**BT_p548229 Fimbrillin family protein in Bacteroides thetaiotaomicron**

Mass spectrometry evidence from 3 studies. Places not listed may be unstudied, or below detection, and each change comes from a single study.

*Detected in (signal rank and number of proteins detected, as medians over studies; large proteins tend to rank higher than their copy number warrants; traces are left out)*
- cultured cells (Bacteroides thetaiotaomicron with Agathobacter rectalis); no. 1200 of 2000 (1 study)
- cultured cells; no. 1200 of 2000 (3 studies, 520 to 1300)

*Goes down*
- BT1221 (G6PDH) deletion vs wild type [whole cells of Bacteroides thetaiotaomicron VPI-5482]: 2.2-fold (n=6)